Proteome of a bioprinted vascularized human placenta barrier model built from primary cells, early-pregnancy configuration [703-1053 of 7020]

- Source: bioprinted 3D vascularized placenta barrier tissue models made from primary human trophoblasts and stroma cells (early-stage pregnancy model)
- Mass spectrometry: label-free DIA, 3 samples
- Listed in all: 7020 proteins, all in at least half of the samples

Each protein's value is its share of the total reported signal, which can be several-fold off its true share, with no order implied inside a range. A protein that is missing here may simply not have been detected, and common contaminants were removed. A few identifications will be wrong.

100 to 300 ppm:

| symbol | description |
| --- | --- |
| ACAA2 | 3-ketoacyl-CoA thiolase, mitochondrial |
| ACAT1 | Acetyl-CoA acetyltransferase, mitochondrial |
| ACAT2 | Acetyl-CoA acetyltransferase, cytosolic |
| ACOT9 | Acyl-coenzyme A thioesterase 9, mitochondrial |
| ACOX1 | Peroxisomal acyl-coenzyme A oxidase 1 |
| ACTA1 | Actin, alpha skeletal muscle |
| ACTR1A | Alpha-centractin |
| ADAM10 | Disintegrin and metalloproteinase domain-containing protein 10 |
| AFDN | Afadin |
| AIFM1 | Apoptosis-inducing factor 1, mitochondrial |
| AK3 | GTP:AMP phosphotransferase AK3, mitochondrial |
| AKAP12 | A-kinase anchor protein 12 |
| AKR1A1 | Aldo-keto reductase family 1 member A1 |
| ALDH1A3 | Retinaldehyde dehydrogenase 3 |
| AMPD2 | AMP deaminase 2 |
| ANO10 | Anoctamin-10 |
| ANP32A | Acidic leucine-rich nuclear phosphoprotein 32 family member A |
| AP1G1 | AP-1 complex subunit gamma-1 |
| AP2A2 | AP-2 complex subunit alpha-2 |
| AP2M1 | AP-2 complex subunit mu |
| AP2S1 | AP-2 complex subunit sigma |
| AP3D1 | AP-3 complex subunit delta-1 |
| APEX1 | DNA repair nuclease/redox regulator APEX1 |
| API5 | Apoptosis inhibitor 5 |
| ARF6 | ADP-ribosylation factor 6 |
| ARHGAP18 | Rho GTPase-activating protein 18 |
| ARHGEF1 | Rho guanine nucleotide exchange factor 1 |
| ARL1 | ADP-ribosylation factor-like protein 1 |
| ARPC1A | Actin-related protein 2/3 complex subunit 1A |
| ASCC3 | Activating signal cointegrator 1 complex subunit 3 |
| ATG7 | Ubiquitin-like modifier-activating enzyme ATG7 |
| ATP5MF | ATP synthase F(0) complex subunit f, mitochondrial |
| ATP5PO | ATP synthase peripheral stalk subunit OSCP, mitochondrial |
| ATP6V0D1 | V-type proton ATPase subunit d 1 |
| ATP6V1B2 | V-type proton ATPase subunit B, brain isoform |
| ATP6V1C1 | V-type proton ATPase subunit C 1 |
| BAX | Apoptosis regulator BAX |
| BCAT1 | Branched-chain-amino-acid aminotransferase, cytosolic |
| BPNT1 | 3'(2'),5'-bisphosphate nucleotidase 1 |
| CAB39 | Calcium-binding protein 39 |
| CALD1 | Caldesmon |
| CALM3 | Calmodulin-3 |
| CAPNS1 | Calpain small subunit 1 |
| CD2BP2 | CD2 antigen cytoplasmic tail-binding protein 2 |
| CD47 | Leukocyte surface antigen CD47 |
| CD93 | Complement component C1q receptor |
| CDC42BPB | Serine/threonine-protein kinase MRCK beta |
| CDCP1 | CUB domain-containing protein 1 |
| CDH1 | Cadherin-1 |
| CEMIP2 | Cell surface hyaluronidase CEMIP2 |
| CHD1 | Chromodomain-helicase-DNA-binding protein 1 |
| CLIC3 | Chloride intracellular channel protein 3 |
| CNOT1 | CCR4-NOT transcription complex subunit 1 |
| COL18A1 | Collagen alpha-1(XVIII) chain |
| COPE | Coatomer subunit epsilon |
| COPS2 | COP9 signalosome complex subunit 2 |
| COPS4 | COP9 signalosome complex subunit 4 |
| COPZ1 | Coatomer subunit zeta-1 |
| CORO7 | Coronin-7 |
| COX4I1 | Cytochrome c oxidase subunit 4 isoform 1, mitochondrial |
| CPSF1 | Cleavage and polyadenylation specificity factor subunit 1 |
| CSNK2A1 | Casein kinase II subunit alpha |
| CTSC | Dipeptidyl peptidase 1 |
| CTTN | Src substrate cortactin |
| CUL4B | Cullin-4B |
| CYB5B | Cytochrome b5 type B |
| CYC1 | Cytochrome c1, heme protein, mitochondrial |
| CYRIB | CYFIP-related Rac1 interactor B |
| DDX46 | Probable ATP-dependent RNA helicase DDX46 |
| DDX5 | Probable ATP-dependent RNA helicase DDX5 |
| DDX6 | Probable ATP-dependent RNA helicase DDX6 |
| DGLUCY | D-glutamate cyclase, mitochondrial |
| DHRS7 | Dehydrogenase/reductase SDR family member 7 |
| DHX32 | Putative pre-mRNA-splicing factor ATP-dependent RNA helicase DHX32 |
| DLAT | Dihydrolipoyllysine-residue acetyltransferase component of pyruvate dehydrogenase complex, mitochondrial |
| DLD | Dihydrolipoyl dehydrogenase, mitochondrial |
| DLST | Dihydrolipoyllysine-residue succinyltransferase component of 2-oxoglutarate dehydrogenase complex, mitochondrial |
| DNAJA1 | DnaJ homolog subfamily A member 1 |
| DNAJA2 | DnaJ homolog subfamily A member 2 |
| DNAJC13 | DnaJ homolog subfamily C member 13 |
| DNAJC3 | DnaJ homolog subfamily C member 3 |
| DOCK5 | Dedicator of cytokinesis protein 5 |
| DPP4 | Dipeptidyl peptidase 4 |
| DPP9 | Dipeptidyl peptidase 9 |
| DPYSL3 | Dihydropyrimidinase-related protein 3 |
| DSC2 | Desmocollin-2 |
| DYNC1LI1 | Cytoplasmic dynein 1 light intermediate chain 1 |
| DYNC1LI2 | Cytoplasmic dynein 1 light intermediate chain 2 |
| ECHS1 | Enoyl-CoA hydratase, mitochondrial |
| EEF1D | Elongation factor 1-delta |
| EFEMP1 | EGF-containing fibulin-like extracellular matrix protein 1 |
| EIF2B1 | Translation initiation factor eIF2B subunit alpha |
| EIF3F | Eukaryotic translation initiation factor 3 subunit F |
| EIF3H | Eukaryotic translation initiation factor 3 subunit H |
| EIF3K | Eukaryotic translation initiation factor 3 subunit K |
| EIF4A2 | Eukaryotic initiation factor 4A-II |
| EIF4A3 | Eukaryotic initiation factor 4A-III |
| EML4 | Echinoderm microtubule-associated protein-like 4 |
| ENO2 | Gamma-enolase |
| EPB41L2 | Band 4.1-like protein 2 |
| ERAP2 | Endoplasmic reticulum aminopeptidase 2 |
| ERMP1 | Endoplasmic reticulum metallopeptidase 1 |
| ETFB | Electron transfer flavoprotein subunit beta |
| EXOC4 | Exocyst complex component 4 |
| EXOC5 | Exocyst complex component 5 |
| EXOC7 | Exocyst complex component 7 |
| F3 | Tissue factor |
| FAM114A1 | Protein NOXP20 |
| FAM120A | Constitutive coactivator of PPAR-gamma-like protein 1 |
| FAM3C | Protein FAM3C |
| FARSA | Phenylalanine--tRNA ligase alpha subunit |
| FBLN2 | Fibulin-2 |
| FERMT2 | Fermitin family homolog 2 |
| FERMT3 | Fermitin family homolog 3 |
| FHL2 | Four and a half LIM domains protein 2 |
| FKBP10 | Peptidyl-prolyl cis-trans isomerase FKBP10 |
| FLOT2 | Flotillin-2 |
| FOLR1 | Folate receptor alpha |
| G3BP1 | Ras GTPase-activating protein-binding protein 1 |
| GALE | UDP-glucose 4-epimerase |
| GALK1 | Galactokinase |
| GAPVD1 | GTPase-activating protein and VPS9 domain-containing protein 1 |
| GBF1 | Golgi-specific brefeldin A-resistance guanine nucleotide exchange factor 1 |
| GET3 | ATPase GET3 |
| GFUS | GDP-L-fucose synthase |
| GGH | Gamma-glutamyl hydrolase |
| GLO1 | Lactoylglutathione lyase |
| GLOD4 | Glyoxalase domain-containing protein 4 |
| GLS | Glutaminase kidney isoform, mitochondrial |
| GMPPB | Mannose-1-phosphate guanylyltransferase catalytic subunit beta |
| GMPS | GMP synthase [glutamine-hydrolyzing] |
| GNAS | Guanine nucleotide-binding protein G(s) subunit alpha isoforms XLas |
| GNB1 | Guanine nucleotide-binding protein G(I)/G(S)/G(T) subunit beta-1 |
| GNB2 | Guanine nucleotide-binding protein G(I)/G(S)/G(T) subunit beta-2 |
| GNS | N-acetylglucosamine-6-sulfatase |
| GOLGA4 | Golgin subfamily A member 4 |
| GPS1 | COP9 signalosome complex subunit 1 |
| GYS1 | Glycogen [starch] synthase, muscle |
| H3-7 | Histone H3-7 |
| H6PD | GDH/6PGL endoplasmic bifunctional protein |
| HECTD3 | E3 ubiquitin-protein ligase HECTD3 |
| HERC4 | Probable E3 ubiquitin-protein ligase HERC4 |
| HLA-A | HLA class I histocompatibility antigen, A alpha chain |
| HM13 | Signal peptide peptidase |
| HNRNPD | Heterogeneous nuclear ribonucleoprotein D0 |
| HNRNPL | Heterogeneous nuclear ribonucleoprotein L |
| HNRNPUL1 | Heterogeneous nuclear ribonucleoprotein U-like protein 1 |
| HSD3B1 | 3 beta-hydroxysteroid dehydrogenase/Delta 5-->4-isomerase type 1 |
| HSPE1 | 10 kDa heat shock protein, mitochondrial |
| IFI16 | Gamma-interferon-inducible protein 16 |
| IGF2BP1 | Insulin-like growth factor 2 mRNA-binding protein 1 |
| IGF2BP3 | Insulin-like growth factor 2 mRNA-binding protein 3 |
| ILK | Scaffold protein ILK |
| ILVBL | 2-hydroxyacyl-CoA lyase 2 |
| IPO9 | Importin-9 |
| ITGA3 | Integrin alpha-3 |
| ITGB5 | Integrin beta-5 |
| LAMA1 | Laminin subunit alpha-1 |
| LAMA4 | Laminin subunit alpha-4 |
| LAMA5 | Laminin subunit alpha-5 |
| LARP1 | La-related protein 1 |
| LASP1 | LIM and SH3 domain protein 1 |
| LETM1 | Mitochondrial proton/calcium exchanger protein |
| LGALS8 | Galectin-8 |
| LMNB1 | Lamin-B1 |
| LONP1 | Lon protease homolog, mitochondrial |
| LOXL2 | Lysyl oxidase homolog 2 |
| LRRC47 | Leucine-rich repeat-containing protein 47 |
| LSS | Lanosterol synthase |
| LYPLA1 | Acyl-protein thioesterase 1 |
| MAGOHB | Protein mago nashi homolog 2 |
| MAPK3 | Mitogen-activated protein kinase 3 |
| MAPRE1 | Microtubule-associated protein RP/EB family member 1 |
| MARCKS | Myristoylated alanine-rich C-kinase substrate |
| MBOAT7 | Membrane-bound acylglycerophosphatidylinositol O-acyltransferase MBOAT7 |
| MEST | Mesoderm-specific transcript homolog protein |
| MFGE8 | Lactadherin |
| MLEC | Malectin |
| MRC2 | C-type mannose receptor 2 |
| MTCH2 | Mitochondrial carrier homolog 2 |
| MTDH | Protein LYRIC |
| MTHFD1L | Monofunctional C1-tetrahydrofolate synthase, mitochondrial |
| MYDGF | Myeloid-derived growth factor |
| MYL6 | Myosin light polypeptide 6 |
| MYO1E | Unconventional myosin-Ie |
| NAE1 | NEDD8-activating enzyme E1 regulatory subunit |
| NAGA | Alpha-N-acetylgalactosaminidase |
| NAP1L1 | Nucleosome assembly protein 1-like 1 |
| NAPA | Alpha-soluble NSF attachment protein |
| NCLN | BOS complex subunit NCLN |
| NDUFS1 | NADH-ubiquinone oxidoreductase 75 kDa subunit, mitochondrial |
| NDUFS3 | NADH dehydrogenase [ubiquinone] iron-sulfur protein 3, mitochondrial |
| NID1 | Nidogen-1 |
| NIT2 | Omega-amidase NIT2 |
| NLN | Neurolysin, mitochondrial |
| NME4 | Nucleoside diphosphate kinase, mitochondrial |
| NMT1 | Glycylpeptide N-tetradecanoyltransferase 1 |
| NNT | NAD(P) transhydrogenase, mitochondrial |
| NONO | Non-POU domain-containing octamer-binding protein |
| NPLOC4 | Nuclear protein localization protein 4 homolog |
| NPTN | Neuroplastin |
| NQO1 | NAD(P)H dehydrogenase [quinone] 1 |
| NRDC | Nardilysin |
| NT5C2 | Cytosolic purine 5'-nucleotidase |
| NUP93 | Nuclear pore complex protein Nup93 |
| NUTF2 | Nuclear transport factor 2 |
| OAT | Ornithine aminotransferase, mitochondrial |
| OSBP | Oxysterol-binding protein 1 |
| PAPSS1 | Bifunctional 3'-phosphoadenosine 5'-phosphosulfate synthase 1 |
| PARK7 | Parkinson disease protein 7 |
| PCBP2 | Poly(rC)-binding protein 2 |
| PCNA | Proliferating cell nuclear antigen |
| PDHB | Pyruvate dehydrogenase E1 component subunit beta, mitochondrial |
| PDXDC1 | Pyridoxal-dependent decarboxylase domain-containing protein 1 |
| PFAS | Phosphoribosylformylglycinamidine synthase |
| PGLS | 6-phosphogluconolactonase |
| PGRMC2 | Membrane-associated progesterone receptor component 2 |
| PICALM | Phosphatidylinositol-binding clathrin assembly protein |
| PITPNB | Phosphatidylinositol transfer protein beta isoform |
| PLAA | Phospholipase A-2-activating protein |
| PLCB3 | 1-phosphatidylinositol 4,5-bisphosphate phosphodiesterase beta-3 |
| PLIN2 | Perilipin-2 |
| PON2 | Serum paraoxonase/arylesterase 2 |
| PPA1 | Inorganic pyrophosphatase |
| PPCS | Phosphopantothenate--cysteine ligase |
| PPL | Periplakin |
| PPM1F | Protein phosphatase 1F |
| PPME1 | Protein phosphatase methylesterase 1 |
| PPP1CA | Serine/threonine-protein phosphatase PP1-alpha catalytic subunit |
| PPP1R7 | Protein phosphatase 1 regulatory subunit 7 |
| PPP4R1 | Serine/threonine-protein phosphatase 4 regulatory subunit 1 |
| PRCP | Lysosomal Pro-X carboxypeptidase |
| PRKAR2A | cAMP-dependent protein kinase type II-alpha regulatory subunit |
| PRPF19 | Pre-mRNA-processing factor 19 |
| PSMA2 | Proteasome subunit alpha type-2 |
| PSMA4 | Proteasome subunit alpha type-4 |
| PSMA5 | Proteasome subunit alpha type-5 |
| PSMA6 | Proteasome subunit alpha type-6 |
| PSMD14 | 26S proteasome non-ATPase regulatory subunit 14 |
| PSMD7 | 26S proteasome non-ATPase regulatory subunit 7 |
| PSMD8 | 26S proteasome non-ATPase regulatory subunit 8 |
| PTGES | Prostaglandin E synthase |
| PTPRF | Receptor-type tyrosine-protein phosphatase F |
| PUF60 | Poly(U)-binding-splicing factor PUF60 |
| RAB18 | Ras-related protein Rab-18 |
| RAB1A | Ras-related protein Rab-1A |
| RAB21 | Ras-related protein Rab-21 |
| RAB2A | Ras-related protein Rab-2A |
| RAB3GAP2 | Rab3 GTPase-activating protein non-catalytic subunit |
| RABGGTA | Geranylgeranyl transferase type-2 subunit alpha |
| RAC1 | Ras-related C3 botulinum toxin substrate 1 |
| RAC2 | Ras-related C3 botulinum toxin substrate 2 |
| RAP1GDS1 | Rap1 GTPase-GDP dissociation stimulator 1 |
| RO60 | RNA-binding protein RO60 |
| ROCK2 | Rho-associated protein kinase 2 |
| RP2 | Protein XRP2 |
| RPL10 | Large ribosomal subunit protein uL16 |
| RPL21 | Large ribosomal subunit protein eL21 |
| RPL23 | Large ribosomal subunit protein uL14 |
| RPL23A | Large ribosomal subunit protein uL23 |
| RPL31 | Large ribosomal subunit protein eL31 |
| RPL32 | Large ribosomal subunit protein eL32 |
| RPL35 | Large ribosomal subunit protein uL29 |
| RPL35A | Large ribosomal subunit protein eL33 |
| RPLP2 | Large ribosomal subunit protein P2 |
| RPS10 | Small ribosomal subunit protein eS10 |
| RPS12 | Small ribosomal subunit protein eS12 |
| RPS14 | Small ribosomal subunit protein uS11 |
| RPS17 | Small ribosomal subunit protein eS17 |
| RPS20 | Small ribosomal subunit protein uS10 |
| RPS24 | Small ribosomal subunit protein eS24 |
| RPS26 | Small ribosomal subunit protein eS26 |
| RTN3 | Reticulon-3 |
| RUVBL1 | RuvB-like 1 |
| S100A10 | Protein S100-A10 |
| SAMHD1 | Deoxynucleoside triphosphate triphosphohydrolase SAMHD1 |
| SCFD1 | Sec1 family domain-containing protein 1 |
| SDHB | Succinate dehydrogenase [ubiquinone] iron-sulfur subunit, mitochondrial |
| SEC11A | Signal peptidase complex catalytic subunit SEC11A |
| SEC23A | Protein transport protein Sec23A |
| SEC61A1 | Protein transport protein Sec61 subunit alpha isoform 1 |
| SEPTIN11 | Septin-11 |
| SERPINF1 | Pigment epithelium-derived factor |
| SF3B1 | Splicing factor 3B subunit 1 |
| SF3B6 | Splicing factor 3B subunit 6 |
| SFN | 14-3-3 protein sigma |
| SFPQ | Splicing factor, proline- and glutamine-rich |
| SH3BGRL3 | SH3 domain-binding glutamic acid-rich-like protein 3 |
| SKIC3 | Superkiller complex protein 3 |
| SKIC8 | Superkiller complex protein 8 |
| SLC1A5 | Neutral amino acid transporter B(0) |
| SLC25A13 | Electrogenic aspartate/glutamate antiporter SLC25A13, mitochondrial |
| SLC25A5 | ADP/ATP translocase 2 |
| SNRNP70 | U1 small nuclear ribonucleoprotein 70 kDa |
| SNRPD2 | Small nuclear ribonucleoprotein Sm D2 |
| SNX2 | Sorting nexin-2 |
| SNX6 | Sorting nexin-6 |
| SOD2 | Superoxide dismutase [Mn], mitochondrial |
| SPCS3 | Signal peptidase complex subunit 3 |
| SRM | Spermidine synthase |
| SRP54 | Signal recognition particle subunit SRP54 |
| SRP68 | Signal recognition particle subunit SRP68 |
| SRP72 | Signal recognition particle subunit SRP72 |
| SRPRB | Signal recognition particle receptor subunit beta |
| SRSF1 | Serine/arginine-rich splicing factor 1 |
| STARD10 | START domain-containing protein 10 |
| STAT3 | Signal transducer and activator of transcription 3 |
| STT3B | Dolichyl-diphosphooligosaccharide--protein glycosyltransferase subunit STT3B |
| STX18 | Syntaxin-18 |
| STXBP2 | Syntaxin-binding protein 2 |
| SUPT16H | FACT complex subunit SPT16 |
| SYPL1 | Synaptophysin-like protein 1 |
| TAGLN | Transgelin |
| TCERG1 | Transcription elongation regulator 1 |
| TENM3 | Teneurin-3 |
| TIMM44 | Mitochondrial import inner membrane translocase subunit TIM44 |
| TIMP1 | Metalloproteinase inhibitor 1 |
| TJP2 | Tight junction protein 2 |
| TM9SF2 | Transmembrane 9 superfamily member 2 |
| TM9SF4 | Transmembrane 9 superfamily member 4 |
| TMEM109 | Voltage-gated monoatomic cation channel TMEM109 |
| TOP1 | DNA topoisomerase 1 |
| TOR1AIP1 | Torsin-1A-interacting protein 1 |
| TPM3 | Tropomyosin alpha-3 chain |
| TPM4 | Tropomyosin alpha-4 chain |
| TPP1 | Tripeptidyl-peptidase 1 |
| TPR | Nucleoprotein TPR |
| TRIM25 | E3 ubiquitin/ISG15 ligase TRIM25 |
| TRIM28 | Transcription intermediary factor 1-beta |
| TST | Thiosulfate sulfurtransferase |
| TTLL12 | Tubulin--tyrosine ligase-like protein 12 |
| TUBA1C | Tubulin alpha-1C chain |
| TUBB8 | Tubulin beta-8 chain |
| TUT7 | Terminal uridylyltransferase 7 |
| TXN | Thioredoxin |
| UAP1 | UDP-N-acetylhexosamine pyrophosphorylase |
| UBA3 | NEDD8-activating enzyme E1 catalytic subunit |
| UBE2O | (E3-independent) E2 ubiquitin-conjugating enzyme |
| UFD1 | Ubiquitin recognition factor in ER-associated degradation protein 1 |
| USP15 | Ubiquitin carboxyl-terminal hydrolase 15 |
| USP47 | Ubiquitin carboxyl-terminal hydrolase 47 |
| USP7 | Ubiquitin carboxyl-terminal hydrolase 7 |
| USP9X | Ubiquitin carboxyl-terminal hydrolase 9X |
| UTRN | Utrophin |
| VAPA | Vesicle-associated membrane protein-associated protein A |
| VAPB | Vesicle-associated membrane protein-associated protein B/C |
| VASP | Vasodilator-stimulated phosphoprotein |
| VPS29 | Vacuolar protein sorting-associated protein 29 |
| WFS1 | Wolframin |
| ZFR | Zinc finger RNA-binding protein |
| ZMPSTE24 | CAAX prenyl protease 1 homolog |